# Bos taurus GPALPP1, GPALPP motifs containing 1

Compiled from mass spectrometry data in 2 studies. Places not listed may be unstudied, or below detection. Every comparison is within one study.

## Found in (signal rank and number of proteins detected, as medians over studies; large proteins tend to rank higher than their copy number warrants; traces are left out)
kefir (microbial community with Bos taurus) — #76 of 390 (1 study)
Brie cheese (microbial community with Bos taurus) — #520 of 1400 (1 study)
myoblasts — #3100 of 4800 (1 study)

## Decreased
primary bovine myoblast lines derived from skeletal muscle and expanded in culture; conventional differentiation medium vs undifferentiated myoblasts in myoblast medium: 1.5x (n=2)